Tcaf2 Protein Fam115c in Rattus norvegicus

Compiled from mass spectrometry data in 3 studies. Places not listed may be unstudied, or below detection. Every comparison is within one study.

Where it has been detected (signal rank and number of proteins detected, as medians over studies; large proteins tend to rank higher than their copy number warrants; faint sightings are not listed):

- Sertoli cells [no. 2700 of 4400 (1 study)]

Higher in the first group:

- NHE6 knockout vs wild type — hippocampus of 8.5-month-old male rats — 1.4× (n=7)
- 3 days of differentiation vs undifferentiated myoblasts — membrane-enriched fraction of rat L6 myoblast cell line differentiated into myotubes — 1.4× (n=3)
- 7-day myotubes vs undifferentiated myoblasts — membrane-enriched fraction of rat L6 myoblast cell line differentiated into myotubes — 2.2× (n=3)